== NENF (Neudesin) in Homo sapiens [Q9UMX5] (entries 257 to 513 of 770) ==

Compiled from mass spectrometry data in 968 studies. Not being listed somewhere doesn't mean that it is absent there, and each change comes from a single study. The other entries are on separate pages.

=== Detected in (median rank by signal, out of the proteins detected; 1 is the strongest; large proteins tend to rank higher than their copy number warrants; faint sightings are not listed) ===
- OCI-Ly1 cells — #2500 of 7900 (1 study)
- MRC-5 cells — #2000 of 4700 (2 studies, 1800 to 2100)
- LS180 cells — #3000 of 11000 (1 study)
- HepaRG cells — #1400 of 2400 (1 study)
- medulloblastoma tumor — #2600 of 8300 (1 study)
- brain microvascular endothelial cells — #2100 of 5300 (3 studies, 2100 to 3500)
- exocrine pancreas — #2200 of 5800 (2 studies, 1700 to 2700)
- mitral valve — #1600 of 3000 (1 study)
- skin mast cells — #1600 of 2900 (1 study)
- sensorimotor cortex — #1600 of 3200 (1 study)
- middle temporal gyrus — #1600 of 3200 (1 study)
- MRC-5 cells (Homo sapiens with Simian adenovirus Y25 with Severe acute respiratory syndrome coronavirus 2) — #2200 of 5900 (1 study)
- GAMG cells — #2400 of 7000 (2 studies, 1900 to 2900)
- HPNE cells — #2000 of 4900 (1 study)
- occipital artery — #1900 of 4200 (1 study)
- MelJuSo cells — #2100 of 5000 (2 studies, 2000 to 2100)
- Hs 766T cells — #1300 of 2100 (1 study)
- HL-60 cells — #2200 of 5500 (4 studies, 1700 to 3000)
- AMO-1 cells — #1800 of 3900 (2 studies, 910 to 2700)
- SW480 cells — #2600 of 7900 (5 studies, 1000 to 3900)
- T-REx-293 cells — #2400 of 7100 (2 studies, 1800 to 3100)
- EGI-1 cells — #2200 of 5800 (1 study)
- cerebral cortex — #2200 of 5500 (4 studies, 1400 to 2800)
- lung — #2500 of 7300 (4 studies, 1700 to 3900)
- fibroblasts (Homo sapiens with Human betaherpesvirus 5) — #2400 of 6900 (1 study)
- SK-MEL-28 cells — #3000 of 11000 (1 study)
- left atrium — #2100 of 5300 (1 study)
- BT-474 cells — #2300 of 6100 (3 studies, 1600 to 3400)
- SK-BR-3 cells — #2200 of 5600 (3 studies, 630 to 3200)
- MDA-MB-231 cells — #2000 of 4700 (29 studies, middle half 1600 to 2400)
- medulloblastoma — #2600 of 7700 (2 studies)
- KGN cells — #1900 of 4100 (3 studies, 1600 to 2600)
- kidney tubular epithelial cells — #2900 of 9200 (1 study)
- Mono-Mac-6 cells — #2300 of 6000 (1 study)
- hippocampus — #1900 of 4200 (3 studies, 1500 to 2400)
- HMC3 cells — #2700 of 8100 (2 studies, 1500 to 3800)
- HUVEC-CS cells — #2300 of 5900 (1 study)
- EA.hy926 cells — #2600 of 7900 (2 studies, 1900 to 3400)
- cardiac organoids — #1700 of 3400 (1 study)
- cardiac endothelial cells — #2700 of 8400 (1 study)
- IMR-32 cells — #1700 of 3200 (1 study)
- bone marrow mesenchymal progenitor cells — #1800 of 3500 (1 study)
- A549 cells (Homo sapiens with Human adenovirus C serotype 5) — #2200 of 5600 (1 study)
- 293T cells — #2200 of 5400 (2 studies, 1600 to 2800)
- entorhinal cortex — #2100 of 4800 (1 study)
- colorectal adenoma — #2200 of 5200 (2 studies, 2000 to 2400)
- skin-derived mast cells — #1900 of 4100 (1 study)
- iPSC-derived astrocytes — #2500 of 6800 (3 studies, 1600 to 3900)
- neuroepithelial stem cells — #1700 of 3200 (1 study)
- skeletal muscle myotubes — #1800 of 3400 (2 studies, 1700 to 1900)
- SF188 cells — #1600 of 2800 (1 study)
- neutrophils — #1900 of 3800 (2 studies, 880 to 2800)
- ACHN cells — #1800 of 3400 (1 study)
- meningioma — #1400 of 2100 (1 study)
- Ewing sarcoma cells — #2600 of 7300 (1 study)
- DKFZ-BT40 cells — #2300 of 5600 (1 study)
- PNT1A cells — #2200 of 5300 (1 study)
- HT-29 cells — #2900 of 9100 (3 studies, 2500 to 4000)
- paraganglioma — #1800 of 3500 (1 study)
- luminal progenitor cells — #2400 of 5800 (1 study)
- Caco-2 cells (Homo sapiens with Severe acute respiratory syndrome coronavirus 2) — #2200 of 5100 (4 studies, 760 to 2500)
- diffuse intrinsic pontine glioma cells — #1600 of 2600 (1 study)
- frontal cortex — #2000 of 4100 (3 studies, 1300 to 3000)
- NCI-H1650 cells — #1800 of 3300 (1 study)
- OMM2.5 cells — #1800 of 3400 (1 study)
- A549-hACE2 cells — #2500 of 6700 (1 study)
- A549-hACE2 cells (Homo sapiens with Severe acute respiratory syndrome coronavirus 2) — #2600 of 6700 (1 study)
- liver — #2200 of 4900 (12 studies, middle half 1900 to 2400)
- oral squamous cell carcinoma — #2100 of 4600 (1 study)
- SNU-423 cells — #2500 of 6600 (1 study)
- RD cells — #2800 of 7700 (2 studies, 2200 to 3300)
- fibroblastic foci — #1600 of 2700 (1 study)
- low-grade serous ovarian carcinoma cell lines — #2300 of 5500 (1 study)
- liver endothelial cells — #2900 of 8400 (1 study)
- hepatocyte spheroids — #1800 of 3200 (1 study)
- epidermis of skin equivalent — #1900 of 3700 (1 study)
- melanoma — #2700 of 7300 (3 studies, 900 to 3500)
- trophoblast stem cells — #2300 of 5200 (2 studies, 1400 to 3200)
- WM-266-4 cells — #1600 of 2500 (1 study)
- BLM cells — #2800 of 7700 (1 study)
- HepG2 cells — #2500 of 6200 (15 studies, middle half 2200 to 3500)
- MV4-11 cells — #2500 of 6300 (6 studies, 1700 to 3200)
- Huh-7 Lunet cells — #1700 of 2700 (1 study)
- hepatocytes — #2100 of 4300 (6 studies, 1400 to 2500)
- mammary xenograft tumor (Homo sapiens with Mus musculus) — #2900 of 8100 (1 study)
- circulating osteoprogenitor cells — #1700 of 2900 (1 study)
- CaOV3 cells — #2300 of 5000 (1 study)
- PANC-1 and stellate cell co-culture — #1500 of 2200 (1 study)
- lung tumor — #2500 of 5900 (2 studies, 1700 to 3300)
- NCI-H660 cells — #3100 of 9500 (1 study)
- epithelial cells — #1700 of 2900 (1 study)
- K562 cells — #2500 of 6200 (18 studies, middle half 2100 to 3100)
- MM6 cells — #2500 of 5900 (1 study)
- GSC456 glioblastoma stem cells — #2700 of 7000 (1 study)
- 1321N1 cells — #3400 of 11000 (1 study)
- T cells — #2100 of 4200 (2 studies, 1600 to 2600)
- bone marrow mesenchymal stem cells — #2100 of 4000 (1 study)
- hepatic stellate cells — #2600 of 6400 (1 study)
- microglia — #2800 of 7200 (1 study)
- NB4 cells — #2300 of 4900 (2 studies, 1800 to 2800)
- A549 cells (Homo sapiens with Influenza B virus) — #2400 of 5300 (1 study)
- H441 cells — #2900 of 7700 (2 studies, 2000 to 3800)
- premotor cortex — #2000 of 3700 (1 study)
- Caco-2 cells — #2400 of 5200 (5 studies, 2000 to 2800)
- testis — #2500 of 5700 (1 study)
- HSC-6 cells — #1900 of 3200 (1 study)
- RCC4 cells — #2600 of 6300 (1 study)
- AML cells — #2500 of 5700 (3 studies, 2400 to 2700)
- keratinocytes — #2100 of 4000 (3 studies, 2000 to 2600)
- olfactory neuroepithelial cells — #1800 of 2900 (1 study)
- enteroids — #2600 of 6300 (1 study)
- DLD-1 cells — #2200 of 4600 (5 studies, 1700 to 2700)
- cortical organoids — #2300 of 4900 (3 studies, 1800 to 2500)
- HFFF-TERT fibroblasts — #2700 of 6900 (2 studies, 2000 to 3500)
- Ishikawa cells — #2100 of 3900 (1 study)
- mature monocyte-derived dendritic cells (Homo sapiens with human herpesvirus 2) — #2000 of 3800 (1 study)
- ovarian tumor — #2800 of 7300 (3 studies, 2200 to 2900)
- SW48 cells — #1900 of 3400 (1 study)
- prefrontal cortex — #3100 of 8500 (1 study)
- myoblasts — #1900 of 3400 (1 study)
- Huh7 cells (Homo sapiens with SARS coronavirus) — #2700 of 6500 (1 study)
- HFFF-TERT fibroblasts (Homo sapiens with Vaccinia virus) — #2800 of 6900 (2 studies, 2100 to 3400)
- N/TERT keratinocytes — #2300 of 4700 (1 study)
- hTERT RPE-1 cells — #2800 of 7100 (3 studies, 1700 to 3600)
- KG-1a cells — #2600 of 6000 (1 study)
- kidney cortex — #2600 of 6200 (1 study)
- ovarian clear cell carcinoma cells — #2600 of 6100 (1 study)
- Expi293F cells — #1900 of 3400 (1 study)
- myoblasts (Homo sapiens with Zika virus) — #1900 of 3300 (1 study)
- 293T cells (Homo sapiens with Severe acute respiratory syndrome coronavirus 2) — #2900 of 7600 (1 study)
- SUP-T1 cells — #1700 of 2700 (2 studies, 1500 to 2000)
- SNU-C5 cells (Homo sapiens with Escherichia coli) — #3200 of 9100 (1 study)
- urothelial tumor cells — #2000 of 3700 (1 study)
- BT40 cells — #2300 of 4600 (1 study)
- KARPAS-45 cells — #1900 of 3400 (1 study)
- OCI-AML5 cells — #2600 of 5900 (1 study)
- pancreatic tumor — #3100 of 8200 (2 studies, 2700 to 3400)
- LUHMES cells — #2300 of 4700 (2 studies, 1900 to 2800)
- SW1990 cells — #2900 of 7000 (1 study)
- left ventricle myocardium — #1800 of 2800 (1 study)
- THP-1 cells — #2400 of 4800 (17 studies, middle half 1400 to 2900)
- synovial membrane — #2900 of 7000 (1 study)
- HBEC3-KT cells — #2300 of 4600 (1 study)
- HUVEC — #3200 of 8500 (3 studies, 3100 to 5600)
- OKF6/TERT1 cells — #2200 of 4100 (1 study)
- pancreatic cancer cells — #2700 of 6300 (3 studies, 1000 to 2800)
- ME-1 cells — #2600 of 5800 (1 study)
- blood outgrowth endothelial cells — #3100 of 8300 (1 study)
- OCI cells — #1900 of 2900 (1 study)
- HMy2.C1R cells — #3000 of 7700 (1 study)
- 143B cells — #2300 of 4500 (1 study)
- Capan-2 cells — #2400 of 4900 (1 study)
- peripheral blood mononuclear cells — #2700 of 6100 (4 studies, 1100 to 3400)
- dentate gyrus — #2400 of 4900 (1 study)
- SNU-C5 cells — #3100 of 8000 (1 study)
- iPSC-derived midbrain progenitor cells — #2800 of 6700 (1 study)
- Hep3B2.1-7 cells — #2800 of 6600 (1 study)
- SIG-M5 cells — #2700 of 5800 (1 study)
- lung endothelial cells — #3200 of 8500 (1 study)
- MM.1S cells — #2700 of 5900 (7 studies, 1900 to 4200)
- HEL cells — #2600 of 5500 (1 study)
- MEG-01 cells — #3000 of 7300 (2 studies, 2000 to 4000)
- HFFF2 cells — #2900 of 6700 (1 study)
- peripheral blood leukocytes — #2200 of 4100 (1 study)
- PeTa cells — #2100 of 3700 (1 study)
- monocytes — #2100 of 3400 (2 studies, 1900 to 2200)
- dorsolateral prefrontal cortex — #1900 of 2800 (1 study)
- rectal cancer — #2200 of 4000 (1 study)
- honeycomb cyst airway — #2100 of 3500 (1 study)
- T2 cells — #2400 of 4700 (1 study)
- THP-1 cells (Homo sapiens with Mycobacterium marinum) — #2000 of 3100 (1 study)
- double-positive cells — #2700 of 5800 (1 study)
- KURAMOCHI cells — #2500 of 5100 (1 study)
- THP-1 cells (Homo sapiens with Semliki Forest virus) — #2500 of 4900 (1 study)
- CCRF-CEM cells — #2200 of 3600 (1 study)
- cerebral organoids — #2900 of 6500 (6 studies, 2000 to 3800)
- nasal mucosa — #2300 of 4000 (1 study)
- kidney endothelial cells — #3300 of 8500 (1 study)
- white matter — #3000 of 6900 (1 study)
- HSMM-C3 cells — #2300 of 4100 (1 study)
- OV81.2 cells — #3100 of 7200 (1 study)
- CuFi-5 cells — #2200 of 3700 (1 study)
- 1BR3-hTERT cells — #3100 of 7400 (1 study)
- LNCaP AI cells — #3000 of 6700 (1 study)
- glioblastoma tumor — #2000 of 3100 (1 study)
- CD8+ CAR-T cells — #2900 of 6400 (1 study)
- aortic endothelial cells — #3400 of 8600 (1 study)
- iPSC-derived neural cells — #3300 of 8300 (1 study)
- iPSC-derived cardiomyocytes — #2900 of 6400 (4 studies, 1000 to 3500)
- EOL-1 cells — #2800 of 5900 (1 study)
- brain — #2600 of 5100 (3 studies, 980 to 3200)
- HSB-2 cells — #2100 of 3300 (1 study)
- carotid atherosclerotic plaque — #2500 of 4400 (1 study)
- HFF-1 cells (Homo sapiens with Monkeypox virus) — #2000 of 3000 (1 study)
- foreskin fibroblasts — #2700 of 5100 (2 studies, 1500 to 3800)
- kidney — #2100 of 3200 (4 studies, 890 to 2800)
- lentoid bodies — #3500 of 8700 (1 study)
- cervical squamous cell carcinoma cells — #3000 of 6300 (1 study)
- HFFF-TERT fibroblasts (Homo sapiens with Human betaherpesvirus 5) — #3100 of 7000 (2 studies, 2700 to 3600)
- mesenchymal stem cells — #3000 of 6300 (3 studies, 1700 to 3000)
- iPSC-derived macrophages — #3000 of 6400 (2 studies, 2100 to 4000)
- head and neck squamous cell carcinoma tumor — #3600 of 9200 (1 study)
- CD4+ T cells — #3300 of 7700 (2 studies, 3100 to 3500)
- RKO cells — #3200 of 7000 (5 studies, 1500 to 4500)
- liver metastasis — #3200 of 7000 (1 study)
- NT2-D1 cells — #2600 of 4800 (1 study)
- jejunal mucosa — #3000 of 6400 (1 study)
- mammary epithelial and breast cancer cell lines — #2500 of 4300 (1 study)
- RC-K8 cells — #3300 of 7800 (1 study)
- SiHa cells (Homo sapiens with Human papillomavirus type 16) — #2400 of 3900 (1 study)
- RS4;11 cells — #2900 of 5800 (1 study)
- pluripotent stem cells — #2900 of 5600 (1 study)
- iPSC-derived myoblasts — #2900 of 5700 (1 study)
- MOLM-13 cells — #2900 of 5800 (3 studies, 920 to 3900)
- retinal pigment epithelium — #3200 of 7100 (1 study)
- embryonic stem cells — #3300 of 7200 (5 studies, 2800 to 4500)
- LS174T cells — #2300 of 3500 (1 study)
- OCI-AML3 cells — #2500 of 4300 (3 studies, 2000 to 3200)
- NIH:OVCAR-3 cells — #2700 of 4900 (1 study)
- Huh7 cells (Homo sapiens with MERS coronavirus) — #3200 of 6900 (1 study)
- OPM-2 cells — #3500 of 8100 (1 study)
- monocyte-derived mature dendritic cells (Homo sapiens with Human alphaherpesvirus 1) — #2400 of 3900 (1 study)
- endothelial colony forming cells — #3500 of 8300 (1 study)
- UT-7 cells — #3000 of 5900 (1 study)
- CD4+CCR6+ T cells — #2700 of 5000 (1 study)
- HFFF2 cells (Homo sapiens with Human betaherpesvirus 5) — #3200 of 6800 (1 study)
- colon — #2600 of 4400 (5 studies, 1900 to 4200)
- fibroblasts (Homo sapiens with human cytomegalovirus) — #3200 of 6600 (1 study)
- granulosa cells — #2600 of 4600 (3 studies, 1900 to 2800)
- HFFF-TERT fibroblasts (Homo sapiens with human cytomegalovirus) — #3000 of 5800 (1 study)
- SK-MEL-2 cells — #3200 of 6600 (1 study)
- LS1034 cells — #3500 of 7900 (1 study)
- monocyte-derived mature dendritic cells (Homo sapiens with Human alphaherpesvirus 2) — #2500 of 3900 (1 study)
- neural stem cells — #3600 of 8400 (2 studies, 2200 to 5100)
- MCF7 and T47D cells — #3400 of 7400 (1 study)
- SK-MEL-147 cells — #3600 of 8000 (1 study)
- NALM-6 cells — #3600 of 8100 (1 study)
- mature monocyte-derived dendritic cells (Homo sapiens with human herpesvirus 1) — #2400 of 3800 (1 study)
- urinary bladder — #2700 of 4600 (1 study)
- Ewing sarcoma xenograft tumors (Homo sapiens with Mus musculus) — #3000 of 5600 (1 study)
- HEL92.1.7 cells — #3100 of 5800 (1 study)
- iPSC-derived astrocytes (Homo sapiens with JC polyomavirus) — #3500 of 7600 (1 study)
- jejunal enterocytes — #3200 of 6200 (1 study)
- craniopharyngioma — #2400 of 3600 (1 study)
- SKM-1 cells — #3100 of 6000 (1 study)
- SD-1 cells — #3100 of 5700 (1 study)
- BeWo b30 cells — #2600 of 4000 (1 study)
- iPSC-derived neuronal cells — #3500 of 7600 (1 study)
- SK-MEL-239 cells — #2800 of 4700 (1 study)
- induced pluripotent stem cells — #3600 of 7900 (10 studies, middle half 3300 to 4300)
- iPSC-derived neurons — #3000 of 5600 (2 studies, 2300 to 3800)
- LP-1 cells — #3700 of 8100 (1 study)
- ileum — #2400 of 3500 (1 study)
- SET-2 cells — #3200 of 5900 (1 study)
- neurons — #3100 of 5800 (1 study)
- monocyte-derived mature dendritic cells — #2600 of 3900 (1 study)
- colon goblet cells — #3400 of 6800 (1 study)